# ND1 (NADH-ubiquinone oxidoreductase chain 1), Rattus norvegicus

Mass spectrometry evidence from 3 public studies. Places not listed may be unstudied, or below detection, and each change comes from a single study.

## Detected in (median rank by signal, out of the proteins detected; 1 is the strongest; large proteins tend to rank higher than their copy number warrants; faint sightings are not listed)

cerebral cortex  #960 of 3900 (1 study)
heart left ventricle  #2000 of 3300 (1 study)
Sertoli cells  #2800 of 4400 (1 study)

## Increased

4 h after 13.5 min ischemia-reperfusion vs early time point, without preconditioning [left ventricular myocardium of adult male Sprague-Dawley rats]: 1.6× (n=8)